**Streptomyces coelicolor SCO4509 – WXG100 family type VII secretion target**

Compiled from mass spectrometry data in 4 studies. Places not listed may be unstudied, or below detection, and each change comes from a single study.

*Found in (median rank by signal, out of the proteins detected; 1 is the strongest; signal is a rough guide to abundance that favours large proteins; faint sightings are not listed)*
- cultured cells: rank 220 of 1900 (4 studies, 35 to 380)

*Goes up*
- strain 2H1I vs wild type, in Streptomyces coelicolor colonies grown on SFM agar: 1.8-fold (n=3)
- strain 9H1B vs wild type, in Streptomyces coelicolor colonies grown on SFM agar: 1.9-fold (n=3)